## NIC96 (Nucleoporin NIC96), Chaetomium thermophilum

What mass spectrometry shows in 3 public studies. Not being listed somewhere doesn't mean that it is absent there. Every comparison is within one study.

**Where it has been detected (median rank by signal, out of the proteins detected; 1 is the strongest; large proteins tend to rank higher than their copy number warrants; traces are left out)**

- mycelium — no. 300 of 3700 (1 study)
- cultured cells — no. 1300 of 5000 (1 study)

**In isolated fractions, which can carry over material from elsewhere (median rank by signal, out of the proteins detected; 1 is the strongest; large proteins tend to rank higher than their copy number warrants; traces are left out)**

- cultured cells, high-molecular-weight SEC fractions — no. 830 of 3000 (1 study)